== Proteome of a laser-microdissected region (segment 3) of a human breast cancer section [1-208 of 2083] ==

Lipid mass spectrometry imaging of a breast cancer section guided the choice of regions, which were then laser-microdissected from the same section. Samples of about 2000 cells were analysed by label-free LC-MS/MS. This page covers the third of three imaging-defined segments.

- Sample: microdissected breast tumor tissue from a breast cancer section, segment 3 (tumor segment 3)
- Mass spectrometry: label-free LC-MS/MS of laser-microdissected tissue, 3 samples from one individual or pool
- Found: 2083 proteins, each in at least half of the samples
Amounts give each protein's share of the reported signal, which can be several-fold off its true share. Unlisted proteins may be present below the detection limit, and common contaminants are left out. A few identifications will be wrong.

- ALB (Albumin) [P02768] — 93000 ppm
- ACTG1 (Actin, cytoplasmic 2) [P63261] — 46000 ppm
- COL6A3 (Collagen alpha-3(VI) chain) [P12111] — 28000 ppm
- COL12A1 (Collagen alpha-1(XII) chain) [Q99715] — 26000 ppm
- POSTN (Periostin) [Q15063] — 25000 ppm
- VIM (Vimentin) [P08670] — 22000 ppm
- COL1A1 (Collagen alpha-1(I) chain) [P02452] — 19000 ppm
- SERPINA1 (Alpha-1-antitrypsin) [P01009] — 18000 ppm
- BGN (Biglycan) [P21810] — 15000 ppm
- MYH9 (Myosin-9) [P35579] — 15000 ppm
- COL1A2 (Collagen alpha-2(I) chain) [P08123] — 12000 ppm
- LUM (Lumican) [P51884] — 12000 ppm
- TF (Serotransferrin) [P02787] — 11000 ppm
- FN1 (Fibronectin) [P02751] — 11000 ppm
- GAPDH (Glyceraldehyde-3-phosphate dehydrogenase) [P04406] — 9800 ppm
- FLNA (Filamin-A) [P21333] — 9700 ppm
- COL6A1 (Collagen alpha-1(VI) chain) [P12109] — 9700 ppm
- ACTC1/ACTA1 (Actin, alpha cardiac muscle 1) [P68032] — 9500 ppm
- HBB (Hemoglobin subunit beta) [P68871] — 9400 ppm
- H2AC14/H2AC12/H2AJ/… (Histone H2A type 1-J) [Q99878] — 9200 ppm
- H4C1 (Histone H4) [P62805] — 8600 ppm
- KRT8 (Keratin, type II cytoskeletal 8) [P05787] — 8000 ppm
- COL6A2 (Collagen alpha-2(VI) chain) [P12110] — 7300 ppm
- HBA1 (Hemoglobin subunit alpha) [P69905] — 6300 ppm
- TUBA1B (Tubulin alpha-1B chain) [P68363] — 6200 ppm
- ANXA2/ANXA2P2 (Annexin A2) [P07355] — 5900 ppm
- PKM (Pyruvate kinase PKM) [P14618] — 5700 ppm
- TUBB4B (Tubulin beta-4B chain) [P68371] — 5500 ppm
- HSP90AA1 (Heat shock protein HSP 90-alpha) [P07900] — 5500 ppm
- PLEC (Plectin) [Q15149] — 5300 ppm
- FBN1 (Fibrillin-1) [P35555] — 5100 ppm
- DCN (Decorin) [P07585] — 5000 ppm
- ACTN4 (Alpha-actinin-4) [O43707] — 4900 ppm
- HP (Haptoglobin) [P00738] — 4900 ppm
- APOA1 (Apolipoprotein A-I) [P02647] — 4900 ppm
- IGHG1 (Immunoglobulin heavy constant gamma 1) [P01857] — 4800 ppm
- KRT19 (Keratin, type I cytoskeletal 19) [P08727] — 4700 ppm
- H2BC14/H2BC15/H2BC9/… (Histone H2B type 1-M) [Q99879] — 4700 ppm
- IGHM (Immunoglobulin heavy constant mu) [P01871] — 4600 ppm
- LMNA (Prelamin-A/C) [P02545] — 4500 ppm
- ALDOA (Fructose-bisphosphate aldolase A) [P04075] — 4500 ppm
- C3 (Complement C3) [P01024] — 4400 ppm
- EEF1A1/EEF1A1P5 (Elongation factor 1-alpha 1) [P68104] — 4100 ppm
- P0DOX7 (Immunoglobulin kappa light chain) — 4000 ppm
- HSPA8 (Heat shock cognate 71 kDa protein) [P11142] — 3900 ppm
- KRT18 (Keratin, type I cytoskeletal 18) [P05783] — 3500 ppm
- PRELP (Prolargin) [P51888] — 3500 ppm
- CFL1 (Cofilin-1) [P23528] — 3200 ppm
- THBS1 (Thrombospondin-1) [P07996] — 3100 ppm
- LCP1 (Plastin-2) [P13796] — 2900 ppm
- PGK1 (Phosphoglycerate kinase 1) [P00558] — 2900 ppm
- IGHG3 (Immunoglobulin heavy constant gamma 3) [P01860] — 2800 ppm
- THBS2 (Thrombospondin-2) [P35442] — 2700 ppm
- PFN1 (Profilin-1) [P07737] — 2700 ppm
- COL14A1 (Collagen alpha-1(XIV) chain) [Q05707] — 2600 ppm
- SPTBN1 (Spectrin beta chain, non-erythrocytic 1) [Q01082] — 2600 ppm
- HSPA1A/HSPA1B (Heat shock 70 kDa protein 1A) [P0DMV8] — 2600 ppm
- HSP90AB1 (Heat shock protein HSP 90-beta) [P08238] — 2600 ppm
- PDIA3 (Protein disulfide-isomerase A3) [P30101] — 2600 ppm
- ANXA6 (Annexin A6) [P08133] — 2600 ppm
- STAT1 (Signal transducer and activator of transcription 1-alpha/beta) [P42224] — 2600 ppm
- LDHA (L-lactate dehydrogenase A chain) [P00338] — 2500 ppm
- COL3A1 (Collagen alpha-1(III) chain) [P02461] — 2500 ppm
- HSPB1 (Heat shock protein beta-1) [P04792] — 2500 ppm
- H3-3A (Histone H3.3) [P84243] — 2400 ppm
- ASPN (Asporin) [Q9BXN1] — 2400 ppm
- HSP90B1 (Endoplasmin) [P14625] — 2400 ppm
- RPS27A/UBA52/UBB/… (Ubiquitin-ribosomal protein eS31 fusion protein) [P62979] — 2400 ppm
- TNC (Tenascin) [P24821] — 2400 ppm
- YWHAZ (14-3-3 protein zeta/delta) [P63104] — 2400 ppm
- TPM3 (Tropomyosin alpha-3 chain) [P06753] — 2300 ppm
- ATP5F1B (ATP synthase F(1) complex subunit beta, mitochondrial) [P06576] — 2300 ppm
- ACTN1 (Alpha-actinin-1) [P12814] — 2300 ppm
- HSPA5 (Endoplasmic reticulum chaperone BiP) [P11021] — 2300 ppm
- YWHAE (14-3-3 protein epsilon) [P62258] — 2300 ppm
- TYMP (Thymidine phosphorylase) [P19971] — 2300 ppm
- TLN1 (Talin-1) [Q9Y490] — 2200 ppm
- FGB (Fibrinogen beta chain) [P02675] — 2200 ppm
- PRDX1 (Peroxiredoxin-1) [Q06830] — 2200 ppm
- AHNAK (Neuroblast differentiation-associated protein AHNAK) [Q09666] — 2200 ppm
- LAP3 (Cytosol aminopeptidase) [P28838] — 2200 ppm
- CLTC (Clathrin heavy chain 1) [Q00610] — 2000 ppm
- IQGAP1 (Ras GTPase-activating-like protein IQGAP1) [P46940] — 2000 ppm
- MYL6 (Myosin light polypeptide 6) [P60660] — 2000 ppm
- DSP (Desmoplakin) [P15924] — 1900 ppm
- GSN (Gelsolin) [P06396] — 1900 ppm
- TGFBI (Transforming growth factor-beta-induced protein ig-h3) [Q15582] — 1900 ppm
- ANXA5 (Annexin A5) [P08758] — 1800 ppm
- MSN (Moesin) [P26038] — 1800 ppm
- EEF2 (Elongation factor 2) [P13639] — 1800 ppm
- VCL (Vinculin) [P18206] — 1800 ppm
- VCAN (Versican core protein) [P13611] — 1800 ppm
- TAGLN (Transgelin) [Q01995] — 1800 ppm
- ATP5F1A (ATP synthase F(1) complex subunit alpha, mitochondrial) [P25705] — 1700 ppm
- GMFG (Glia maturation factor gamma) [O60234] — 1700 ppm
- FLNB (Filamin-B) [O75369] — 1700 ppm
- FGG (Fibrinogen gamma chain) [P02679] — 1600 ppm
- HNRNPA2B1 (Heterogeneous nuclear ribonucleoproteins A2/B1) [P22626] — 1600 ppm
- IGHG2 (Immunoglobulin heavy constant gamma 2) [P01859] — 1600 ppm
- SYNE1 (Nesprin-1) [Q8NF91] — 1600 ppm
- CTSD (Cathepsin D) [P07339] — 1600 ppm
- ITIH1 (Inter-alpha-trypsin inhibitor heavy chain H1) [P19827] — 1600 ppm
- P4HB (Protein disulfide-isomerase) [P07237] — 1600 ppm
- HNRNPK (Heterogeneous nuclear ribonucleoprotein K) [P61978] — 1600 ppm
- GDI2 (Rab GDP dissociation inhibitor beta) [P50395] — 1600 ppm
- CAP1 (Adenylyl cyclase-associated protein 1) [Q01518] — 1600 ppm
- C4A (Complement C4-A) [P0C0L4] — 1500 ppm
- SERPINH1 (Serpin H1) [P50454] — 1500 ppm
- ANXA1 (Annexin A1) [P04083] — 1500 ppm
- MX1 (Interferon-induced GTP-binding protein Mx1) [P20591] — 1500 ppm
- A2M (Alpha-2-macroglobulin) [P01023] — 1500 ppm
- TMC4 (Voltage-gated chloride channel TMC4) [Q7Z404] — 1400 ppm
- NME2 (Nucleoside diphosphate kinase B) [P22392] — 1400 ppm
- HLA-A (HLA class I histocompatibility antigen, A alpha chain) [P04439] — 1400 ppm
- IGLC3/IGLC2/IGLC6 (Immunoglobulin lambda constant 3) [P0DOY3] — 1400 ppm
- WDR1 (WD repeat-containing protein 1) [O75083] — 1400 ppm
- HSPD1 (60 kDa heat shock protein, mitochondrial) [P10809] — 1400 ppm
- HPX (Hemopexin) [P02790] — 1300 ppm
- ITIH2 (Inter-alpha-trypsin inhibitor heavy chain H2) [P19823] — 1300 ppm
- CNDP2 (Cytosolic non-specific dipeptidase) [Q96KP4] — 1200 ppm
- CAPG (Macrophage-capping protein) [P40121] — 1200 ppm
- OGN (Mimecan) [P20774] — 1200 ppm
- VCP (Transitional endoplasmic reticulum ATPase) [P55072] — 1200 ppm
- AEBP1 (Adipocyte enhancer-binding protein 1) [Q8IUX7] — 1200 ppm
- LGALS1 (Galectin-1) [P09382] — 1200 ppm
- APOB (Apolipoprotein B-100) [P04114] — 1200 ppm
- YWHAH (14-3-3 protein eta) [Q04917] — 1100 ppm
- APCS (Serum amyloid P-component) [P02743] — 1100 ppm
- FGA (Fibrinogen alpha chain) [P02671] — 1100 ppm
- TAGLN2 (Transgelin-2) [P37802] — 1100 ppm
- ENO1 (Alpha-enolase) [P06733] — 1100 ppm
- DPYSL3 (Dihydropyrimidinase-related protein 3) [Q14195] — 1100 ppm
- PPIA (Peptidyl-prolyl cis-trans isomerase A) [P62937] — 1100 ppm
- UBA1 (Ubiquitin-like modifier-activating enzyme 1) [P22314] — 1100 ppm
- HNRNPM (Heterogeneous nuclear ribonucleoprotein M) [P52272] — 1100 ppm
- DYNC1H1 (Cytoplasmic dynein 1 heavy chain 1) [Q14204] — 1000 ppm
- ACTR3 (Actin-related protein 3) [P61158] — 1000 ppm
- MFAP4 (Microfibril-associated glycoprotein 4) [P55083] — 1000 ppm
- GC (Vitamin D-binding protein) [P02774] — 1000 ppm
- TKT (Transketolase) [P29401] — 1000 ppm
- CALR (Calreticulin) [P27797] — 990 ppm
- PRDX6 (Peroxiredoxin-6) [P30041] — 990 ppm
- TUBB2A/TUBB2B (Tubulin beta-2A chain) [Q13885] — 980 ppm
- TUBB (Tubulin beta chain) [P07437] — 980 ppm
- IDH2 (Isocitrate dehydrogenase [NADP], mitochondrial) [P48735] — 960 ppm
- HSPA9 (Stress-70 protein, mitochondrial) [P38646] — 960 ppm
- RTTN (Rotatin) [Q86VV8] — 950 ppm
- SAMHD1 (Deoxynucleoside triphosphate triphosphohydrolase SAMHD1) [Q9Y3Z3] — 940 ppm
- SERPINF1 (Pigment epithelium-derived factor) [P36955] — 940 ppm
- H2BC21/H2BC3/H2BC17/… (Histone H2B type 2-E) [Q16778] — 940 ppm
- PPIB (Peptidyl-prolyl cis-trans isomerase B) [P23284] — 930 ppm
- CANX (Calnexin) [P27824] — 920 ppm
- CFH (Complement factor H) [P08603] — 920 ppm
- HNRNPU (Heterogeneous nuclear ribonucleoprotein U) [Q00839] — 910 ppm
- MDH2 (Malate dehydrogenase, mitochondrial) [P40926] — 900 ppm
- XIRP2 (Xin actin-binding repeat-containing protein 2) [A4UGR9] — 900 ppm
- APOE (Apolipoprotein E) [P02649] — 890 ppm
- H1-4 (Histone H1.4) [P10412] — 890 ppm
- VDAC1 (Non-selective voltage-gated ion channel VDAC1) [P21796] — 880 ppm
- FASN (Fatty acid synthase) [P49327] — 870 ppm
- CCT3 (T-complex protein 1 subunit gamma) [P49368] — 870 ppm
- CORO1A (Coronin-1A) [P31146] — 870 ppm
- GPI (Glucose-6-phosphate isomerase) [P06744] — 850 ppm
- PGAM1 (Phosphoglycerate mutase 1) [P18669] — 850 ppm
- ARPC2 (Actin-related protein 2/3 complex subunit 2) [O15144] — 850 ppm
- CFB (Complement factor B) [P00751] — 840 ppm
- TPM4 (Tropomyosin alpha-4 chain) [P67936] — 830 ppm
- HNRNPA3 (Heterogeneous nuclear ribonucleoprotein A3) [P51991] — 830 ppm
- PSME1 (Proteasome activator complex subunit 1) [Q06323] — 820 ppm
- HLA-C (HLA class I histocompatibility antigen, C alpha chain) [P10321] — 810 ppm
- ASAH1 (Acid ceramidase) [Q13510] — 790 ppm
- HSD17B4 (Peroxisomal multifunctional enzyme type 2) [P51659] — 790 ppm
- MACROH2A1 (Core histone macro-H2A.1) [O75367] — 780 ppm
- SERPINA3 (Alpha-1-antichymotrypsin) [P01011] — 780 ppm
- GANAB (Neutral alpha-glucosidase AB) [Q14697] — 770 ppm
- CLIC1 (Chloride intracellular channel protein 1) [O00299] — 770 ppm
- CCT2 (T-complex protein 1 subunit beta) [P78371] — 760 ppm
- DPT (Dermatopontin) [Q07507] — 750 ppm
- YWHAB (14-3-3 protein beta/alpha) [P31946] — 750 ppm
- TPI1 (Triosephosphate isomerase) [P60174] — 750 ppm
- IFIT1 (Antiviral innate immune response effector IFIT1) [P09914] — 750 ppm
- VTN (Vitronectin) [P04004] — 730 ppm
- GNAI2 (Guanine nucleotide-binding protein G(i) subunit alpha-2) [P04899] — 730 ppm
- NCL (Nucleolin) [P19338] — 730 ppm
- PRDX2 (Peroxiredoxin-2) [P32119] — 730 ppm
- NAT1 (Arylamine N-acetyltransferase 1) [P18440] — 720 ppm
- MYL9 (Myosin regulatory light polypeptide 9) [P24844] — 720 ppm
- APOA2 (Apolipoprotein A-II) [P02652] — 720 ppm
- HADHA (Trifunctional enzyme subunit alpha, mitochondrial) [P40939] — 710 ppm
- CCT8 (T-complex protein 1 subunit theta) [P50990] — 710 ppm
- IGKC (Immunoglobulin kappa constant) [P01834] — 710 ppm
- TALDO1 (Transaldolase) [P37837] — 700 ppm
- PCBP1 (Poly(rC)-binding protein 1) [Q15365] — 700 ppm
- MVP (Major vault protein) [Q14764] — 700 ppm
- RNH1 (Ribonuclease inhibitor) [P13489] — 700 ppm
- CLU (Clusterin) [P10909] — 690 ppm
- S100A9 (Protein S100-A9) [P06702] — 680 ppm
- GSTP1 (Glutathione S-transferase P) [P09211] — 680 ppm
- RACK1 (Small ribosomal subunit protein RACK1) [P63244] — 680 ppm
- IGHA1 (Immunoglobulin heavy constant alpha 1) [P01876] — 680 ppm
- EIF4A1 (Eukaryotic initiation factor 4A-I) [P60842] — 670 ppm
- TGM2 (Protein-glutamine gamma-glutamyltransferase 2) [P21980] — 660 ppm
- MDH1 (Malate dehydrogenase, cytoplasmic) [P40925] — 660 ppm
- LMNB1 (Lamin-B1) [P20700] — 660 ppm
- ACTR2 (Actin-related protein 2) [P61160] — 650 ppm
- HNRNPC/HNRNPCL4/HNRNPCL3/… (Heterogeneous nuclear ribonucleoproteins C1/C2) [P07910] — 650 ppm
- ISG15 (Ubiquitin-like protein ISG15) [P05161] — 640 ppm
- HNRNPH1 (Heterogeneous nuclear ribonucleoprotein H) [P31943] — 630 ppm

Matrix proteins dominate this region, so despite lying in the tumour area it is largely stroma rather than tumour epithelium: collagens VI, XII and I, periostin, biglycan, lumican and fibronectin outrank the epithelial keratins. Plasma proteins such as albumin, transferrin, haptoglobin, apolipoprotein A-I and complement C3 are also prominent. Immunoglobulins and plastin-2 point to immune cells or plasma in the stroma. The three replicates are subregions of the same section from a single patient, not separate individuals.